# THUMPD1 (THUMP domain containing 1), Felis catus

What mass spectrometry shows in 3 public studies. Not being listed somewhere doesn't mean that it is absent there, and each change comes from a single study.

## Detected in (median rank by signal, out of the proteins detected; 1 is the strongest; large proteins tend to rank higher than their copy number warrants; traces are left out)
* adipose tissue  rank 220 of 350 (1 study)
* renal medulla  rank 1400 of 2400 (1 study)
* oocytes  rank 2200 of 3200 (1 study)